# Ighv1-11 – Immunoglobulin heavy variable V1-11, Mus musculus

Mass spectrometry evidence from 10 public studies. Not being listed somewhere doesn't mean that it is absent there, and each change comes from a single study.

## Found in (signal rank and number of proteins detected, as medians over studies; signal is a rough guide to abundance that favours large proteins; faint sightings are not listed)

- efferent mesenteric lymph	rank 140 of 350 (1 study)
- blood plasma	rank 190 of 700 (6 studies, 160 to 490)
- afferent mesenteric lymph	rank 140 of 330 (1 study)
- cerebrospinal fluid	rank 1100 of 1900 (1 study)
- heart	rank 2900 of 6000 (1 study)
- liver	rank 4800 of 7300 (1 study)

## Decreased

- blood plasma of C57BL/6J wild-type mice | Candida albicans infection vs naive, in wild-type mice | 2.5-fold (n=6)
- blood plasma of 8-week-old C57BL/6J wild-type mice | yeast infection (72 h) vs naive, in wild-type mice | 2.5-fold (n=6)
- livers of adult female mice after 24 h fasting | hepatocyte Tsc1 knockout vs wild type | 2.1-fold (n=4)
- livers of adult female mice after 24 h fasting | hepatocyte Tsc1 knockout with RagA GTP vs wild type | 2.1-fold (n=4)